Title: RIOX1 – Ribosomal oxygenase 1, Homo sapiens (entries 1 to 221 of 442)

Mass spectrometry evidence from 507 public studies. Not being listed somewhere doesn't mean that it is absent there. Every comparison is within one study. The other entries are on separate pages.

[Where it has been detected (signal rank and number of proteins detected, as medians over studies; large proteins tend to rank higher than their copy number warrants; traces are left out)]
- cortical plate: #440 of 2600 (1 study)
- KYSE-270 cells: #850 of 8300 (1 study)
- pheochromocytoma cells: #790 of 3600 (1 study)
- SKOV3-IP1 cells: #1200 of 6300 (1 study)
- Flp-In T-REx 293 cells: #1400 of 8300 (1 study)
- A431 cells: #1400 of 8000 (2 studies, 780 to 2000)
- SCaBER cells: #1200 of 5400 (1 study)
- HEK293T cells (Homo sapiens with Severe acute respiratory syndrome coronavirus 2): #1200 of 5200 (1 study)
- Merkel cell carcinoma xenograft tumor (Homo sapiens with Mus musculus): #1800 of 11000 (1 study)
- dentate gyrus: #1200 of 4900 (1 study)
- naive pluripotent stem cells: #1200 of 4300 (1 study)
- ventricular zone: #930 of 2600 (1 study)
- cultured cancer cells: #1700 of 8300 (1 study)
- CD8+ CAR-T cells: #1500 of 6400 (1 study)
- NCI-H23 cells: #1400 of 5400 (2 studies, 1300 to 1600)
- A2780 cells: #1900 of 7300 (3 studies, 1900 to 2300)
- pluripotent stem cells: #1600 of 5600 (1 study)
- DU145 cells: #1700 of 6200 (2 studies, 1500 to 2000)
- CHLA-266 cells: #1200 of 2700 (1 study)
- SU.86.86 cells: #2000 of 7900 (1 study)
- SaOS-2 cells: #1700 of 5400 (2 studies, 610 to 2700)
- TT cells: #2100 of 8100 (1 study)
- COR-L24 cells: #2200 of 8500 (1 study)
- Mast97 cells: #2300 of 8700 (1 study)
- trophectoderm-like cells: #2300 of 8600 (1 study)
- D283 Med cells: #2400 of 9600 (1 study)
- EA.hy926 cells: #2200 of 7900 (2 studies, 1500 to 2800)
- jejunal enteroids: #2100 of 6700 (1 study)
- LS174T cells: #2000 of 6000 (1 study)
- SCC-25 cells: #1500 of 3300 (1 study)
- cortical organoids: #2000 of 6100 (1 study)
- MAST109 cells: #2400 of 8700 (1 study)
- SK-OV-3 cells: #1800 of 4400 (4 studies, 1200 to 2100)
- KCNR cells: #2500 of 8700 (1 study)
- induced hepatocytes: #2000 of 5900 (1 study)
- UM-UC-3 cells: #1500 of 3100 (1 study)
- BLM cells: #2400 of 7700 (1 study)
- SK-MEL-28 cells: #2800 of 11000 (1 study)
- iPSC-derived cardiomyocytes: #2200 of 6200 (3 studies, 2100 to 3500)
- AGS cells: #2000 of 5300 (3 studies, 1900 to 2300)
- induced pluripotent stem cells: #2400 of 7500 (16 studies, middle half 1900 to 3100)
- PEO1 cells: #2200 of 6300 (1 study)
- 1BR3-hTERT cells: #2400 of 7400 (1 study)
- cancer cell lines: #2300 of 6900 (2 studies, 1300 to 3400)
- colon organoids: #2400 of 7500 (1 study)
- WaGa cells (Homo sapiens with Merkel cell polyomavirus): #1800 of 4200 (1 study)
- pancreatic neuroendocrine neoplasm: #2400 of 7000 (1 study)
- skin fibroblasts: #2000 of 5000 (2 studies, 1300 to 2800)
- MelJuSo cells: #2400 of 6700 (1 study)
- embryonic stem cells: #2500 of 7100 (6 studies, 1300 to 4100)
- cervical squamous cell carcinoma cells: #2400 of 6300 (1 study)
- germinal vesicle oocytes: #2300 of 6000 (1 study)
- iPSC-derived cardiac cells: #2500 of 6800 (1 study)
- RKO cells: #2500 of 7000 (5 studies, 1700 to 4800)
- NCI-H2030 cells: #2300 of 5600 (2 studies, 1700 to 2800)
- OPM-2 cells: #2700 of 8100 (1 study)
- MEG-01 cells: #2600 of 7400 (1 study)
- CD4+ T cells: #2700 of 7700 (2 studies, 1500 to 3900)
- PC-3 cells: #2600 of 6900 (7 studies, 1800 to 3400)
- medulloblastoma: #2700 of 7700 (2 studies, 2600 to 2900)
- KM12 cells: #2600 of 6700 (1 study)
- ME-1 cells: #2400 of 5800 (1 study)
- astrocytes: #2200 of 4800 (2 studies, 1000 to 3400)
- iPSC-derived midbrain progenitor cells: #2600 of 6700 (1 study)
- PeTa cells: #1900 of 3700 (1 study)
- NALM-6 cells: #2900 of 8100 (1 study)
- OVCAR-3 cells: #3000 of 8700 (2 studies, 2600 to 3400)
- tonsil: #2300 of 5000 (1 study)
- SH-SY5Y cells: #2800 of 7500 (12 studies, middle half 2300 to 3200)
- MCF-7 cells: #2600 of 6400 (18 studies, middle half 2200 to 2900)
- MDA-MB-231 cells: #2400 of 5700 (20 studies, middle half 2200 to 3000)
- iPS cells: #2800 of 7100 (2 studies, 2600 to 2900)
- BT-474 cells: #2500 of 6100 (3 studies, 2400 to 2900)
- OCI-AML5 cells: #2500 of 5900 (1 study)
- 143B cells: #2200 of 4500 (1 study)
- OE33 cells: #2400 of 5500 (1 study)
- A549 cells: #2700 of 6900 (16 studies, middle half 2500 to 3200)
- NBL-S cells: #2000 of 3900 (1 study)
- BE(2)-C cells: #2800 of 7400 (1 study)
- medulloblastoma tumor: #3000 of 8300 (1 study)
- OCI-AML2 cells: #2400 of 5200 (2 studies, 2000 to 2800)
- HaCaT cells: #3000 of 8400 (3 studies, 2800 to 3600)
- A549 cells (Homo sapiens with Influenza A virus): #3100 of 8800 (2 studies, 2800 to 3400)
- Hep3B2.1-7 cells: #2700 of 6600 (1 study)
- SK-N-BE(2) cells (Homo sapiens with Human alphaherpesvirus 3): #2500 of 5600 (1 study)
- BT-549 cells: #2600 of 5900 (4 studies, 1700 to 3500)
- lung adenocarcinoma cells: #2800 of 7100 (2 studies, 1300 to 4400)
- NCI-H929 cells: #3100 of 8500 (1 study)
- T47D cells: #2400 of 5300 (4 studies, 1800 to 3000)
- LP-1 cells: #3000 of 8100 (1 study)
- SD-1 cells: #2500 of 5700 (1 study)
- SK-BR-3 cells: #2300 of 4500 (2 studies, 2100 to 2400)
- HEK293 cells: #2900 of 7100 (24 studies, middle half 2100 to 4600)
- iPSC-derived neurons: #3100 of 8100 (3 studies, 2800 to 5400)
- NCI-H1975 cells: #3100 of 7900 (1 study)
- mesenchymal stem cells: #2800 of 6800 (1 study)
- KBM-7 cells: #3000 of 7500 (1 study)
- HAP1 cells: #2900 of 7000 (10 studies, middle half 2500 to 3700)
- fibroblasts: #2700 of 6100 (2 studies, 2600 to 2800)
- Flp-In 293 cells: #3000 of 7700 (1 study)
- U2OS cells: #2900 of 7000 (10 studies, middle half 2300 to 3300)
- HSC-6 cells: #2000 of 3200 (1 study)
- A431/CCKBR cells: #2100 of 3500 (1 study)
- NLF cells: #2100 of 3600 (1 study)
- Jurkat cells: #2900 of 6800 (11 studies, middle half 2400 to 3200)
- GAMG cells: #3000 of 7400 (1 study)
- T cells: #2500 of 5100 (1 study)
- gastric cancer cell lines: #3100 of 7500 (1 study)
- SCC13 cells: #2300 of 4400 (1 study)
- HepG2 cells: #3000 of 7000 (16 studies, middle half 2700 to 3300)
- SNU-C5 cells (Homo sapiens with Escherichia coli): #3400 of 9100 (1 study)
- THP-1 cells: #2800 of 6100 (7 studies, 2200 to 4200)
- PSN1 cells: #3400 of 8900 (1 study)
- naive T cells: #2600 of 5400 (1 study)
- breast tumor: #2500 of 4700 (4 studies, 1200 to 3500)
- CD4+ CAR-T cells: #2600 of 5100 (1 study)
- U-87 MG cells: #3200 of 7900 (2 studies, 3000 to 3400)
- Ramos cells: #2900 of 6600 (3 studies, 2700 to 3000)
- Calu-3 cells: #3100 of 7400 (2 studies, 2700 to 3600)
- 293T cells: #3200 of 7600 (1 study)
- MV4-11 cells: #2900 of 6300 (6 studies, 1500 to 3600)
- RS4;11 cells: #2800 of 5800 (1 study)
- SK-MEL-2 cells: #3000 of 6600 (1 study)
- SW480 cells: #3300 of 7900 (5 studies, 1500 to 3900)
- Huh7 cells (Homo sapiens with MERS coronavirus): #3100 of 6900 (1 study)
- Huh7 cells (Homo sapiens with Severe acute respiratory syndrome coronavirus 2): #3200 of 7600 (1 study)
- MCF7 and T47D cells: #3200 of 7400 (1 study)
- SNU-423 cells: #3000 of 6600 (1 study)
- memory T cells: #2800 of 5500 (1 study)
- SNU-C5 cells: #3300 of 8000 (1 study)
- bone marrow plasma cells: #2900 of 5900 (1 study)
- 293T cells (Homo sapiens with Severe acute respiratory syndrome coronavirus 2): #3200 of 7600 (1 study)
- 451Lu cells: #2300 of 4000 (1 study)
- induced neurons: #3300 of 7600 (3 studies, 1900 to 4100)
- Kasumi-1 cells: #2500 of 4500 (3 studies, 2200 to 2500)
- SK-MEL-147 cells: #3400 of 8000 (1 study)
- MKL-1 cells (Homo sapiens with Merkel cell polyomavirus): #2400 of 3900 (1 study)
- peripheral blood AML blasts: #2800 of 5500 (1 study)
- SK-N-BE(2) cells: #3100 of 6600 (2 studies, 2400 to 3700)
- H9 embryonic stem cells: #2600 of 4600 (1 study)
- AML blasts: #2900 of 5800 (2 studies, 2500 to 3200)
- hematopoietic stem cells: #2200 of 3500 (1 study)
- MOLT-4 cells: #2800 of 5600 (2 studies, 2600 to 3100)
- 2-cell embryo: #3000 of 6100 (1 study)
- cerebral organoids: #3000 of 6100 (7 studies, 2100 to 4600)
- A549 cells (Homo sapiens with Human adenovirus C serotype 5): #2900 of 5600 (1 study)
- bladder cancer cell lines: #2700 of 4900 (1 study)
- imBMEP-A cells: #2300 of 3500 (1 study)
- HPB-ALL cells: #2200 of 3200 (1 study)
- Panc 10.05 cells: #2900 of 5500 (1 study)
- skin tumor: #3100 of 6500 (1 study)
- CD4+CCR6+ T cells: #2700 of 5000 (1 study)
- T-REx-293 cells: #3300 of 7100 (2 studies, 2600 to 3900)
- MCF10A cells: #3300 of 7300 (4 studies, 2800 to 3700)
- HMC3 cells: #3500 of 8100 (2 studies, 2500 to 4600)
- brain microvascular endothelial cells: #2700 of 4900 (3 studies, 2000 to 4300)
- OMM2.3 cells: #2300 of 3300 (1 study)
- osteosarcoma cells: #3300 of 7100 (1 study)
- tumor: #3100 of 6200 (1 study)
- SIG-M5 cells: #3000 of 5800 (1 study)
- hepatic stellate cells: #3200 of 6400 (1 study)
- CaOV3 cells: #2800 of 5000 (1 study)
- ES-2 cells: #2800 of 4800 (1 study)
- Caco-2 cells (Homo sapiens with Severe acute respiratory syndrome coronavirus 2): #3100 of 5900 (2 studies, 3000 to 3200)
- MIA PaCa-2 cells: #3200 of 6100 (7 studies, 1600 to 4300)
- exocrine pancreas: #3100 of 5800 (2 studies, 2500 to 3600)
- MM6 cells: #3100 of 5900 (1 study)
- Panc-1 cells: #3600 of 7800 (3 studies, 2700 to 5000)
- iPSC-derived myoblasts: #3100 of 5700 (1 study)
- Burkitt lymphoma tumor: #2800 of 4900 (1 study)
- mobilized peripheral blood CD34+ cells: #3700 of 8300 (1 study)
- SW1463 cells: #3800 of 8600 (1 study)
- colorectal tumor: #3600 of 8000 (2 studies, 2100 to 5200)
- liver sinusoidal endothelial cells: #3400 of 6800 (1 study)
- NIH:OVCAR-3 cells: #2900 of 4900 (1 study)
- TIG-3 cells: #3300 of 6700 (1 study)
- patient-derived tumoroids: #3300 of 6600 (1 study)
- HEK293T cells: #3400 of 6700 (6 studies, 1200 to 4900)
- Mono-Mac-6 cells: #3200 of 6000 (1 study)
- MDA-MB-468 cells: #3800 of 8800 (2 studies, 3800 to 3900)
- JeKo-1 cells: #3100 of 5500 (1 study)
- iPSC-derived cardioids: #2800 of 4600 (1 study)
- NCI-H292 cells: #3200 of 6000 (1 study)
- WM239A cells: #3500 of 7200 (1 study)
- ML-2 cells: #3200 of 5800 (1 study)
- CD34+ bone marrow cells: #2700 of 4100 (1 study)
- EOL-1 cells: #3200 of 5900 (1 study)
- NB4 cells: #3200 of 6000 (1 study)
- pancreas: #3300 of 6200 (3 studies, 1600 to 3700)
- DLD-1 cells: #4000 of 9300 (2 studies, 3500 to 4600)
- K029A cells: #3300 of 6300 (1 study)
- T24 cells: #3700 of 7700 (2 studies)
- microglia: #3600 of 7200 (1 study)
- lentoid bodies: #3900 of 8700 (1 study)
- lymphoma cell lines: #4100 of 9100 (1 study)
- liver spheroids: #3300 of 5900 (1 study)
- Caco-2 cells: #3300 of 6000 (4 studies, 3000 to 3500)
- SEM cells: #3900 of 8100 (1 study)
- C-28/I2 cells: #2600 of 3800 (1 study)
- tumor pericytes: #3200 of 5600 (1 study)
- colorectal cancer organoids: #3400 of 6300 (2 studies, 2700 to 4100)
- melanoma: #3700 of 7400 (2 studies, 3200 to 4300)
- MOLM-13 cells: #3300 of 5800 (3 studies, 1400 to 3600)
- lung: #4300 of 9800 (2 studies, 3400 to 5200)
- AML cells: #3400 of 6000 (3 studies, 3300 to 3400)
- IGROV1 cells: #3100 of 5200 (1 study)
- PL-21 cells: #3300 of 5700 (1 study)
- iPSC-derived dopaminergic neurons: #4100 of 8800 (1 study)
- peripheral blood leukemia cells: #3300 of 5600 (3 studies, 3000 to 3300)
- prostate cancer cells: #4000 of 8400 (2 studies, 3800 to 4200)
- H441 cells: #3800 of 7700 (2 studies, 3100 to 4600)
- neural progenitor cells: #3500 of 6500 (2 studies, 3500 to 3600)
- SUM159PT cells: #3200 of 5500 (3 studies, 2200 to 3500)
- H460 cells: #3000 of 4800 (2 studies, 2000 to 4000)
- Calu-3 cells (Homo sapiens with Severe acute respiratory syndrome coronavirus 2): #3800 of 7400 (3 studies, 2800 to 4300)
- giant cell tumor of bone cells: #3700 of 7000 (1 study)
- iPSC-derived neural cells: #4000 of 8300 (1 study)
- OVSAHO cells: #3100 of 5000 (1 study)
- IMR-90 cells: #3800 of 7500 (1 study)
- HEL92.1.7 cells: #3400 of 5800 (1 study)
- JJN-3 cells: #4100 of 8400 (1 study)